# Zinc finger protein 665 (ZNF665), Homo sapiens [Q9H7R5]

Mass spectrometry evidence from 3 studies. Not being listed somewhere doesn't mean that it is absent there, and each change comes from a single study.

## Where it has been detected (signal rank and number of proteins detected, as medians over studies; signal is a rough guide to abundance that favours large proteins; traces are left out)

  A2780 cells [#5000 of 7300 (1 study)]
  Merkel cell carcinoma xenograft tumor (Homo sapiens with Mus musculus) [#7400 of 11000 (1 study)]

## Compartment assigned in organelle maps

  cytosol (UniProt gives nucleus) [NCI-H1975 cells]

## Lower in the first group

  IFN-γ (48 h) vs no IFN-γ, both with PTP4A1 siRNA [human NCI-H1944 lung adenocarcinoma cells]: 1.4x (n=3)